## Plasmodium falciparum PF3D7_1452200, Aminomethyltransferase, putative [Q8IKV4]

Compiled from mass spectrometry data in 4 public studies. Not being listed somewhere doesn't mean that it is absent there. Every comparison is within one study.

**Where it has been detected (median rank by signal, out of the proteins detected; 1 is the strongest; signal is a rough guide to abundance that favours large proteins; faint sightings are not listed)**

• asexual blood stage (Plasmodium falciparum with Homo sapiens) — no. 1000 of 5900 (1 study)
• cultured cells — no. 1500 of 3800 (2 studies, 1000 to 1900)
• stage V gametocytes — no. 1200 of 2300 (1 study)
• gametocytes — no. 2300 of 4300 (1 study)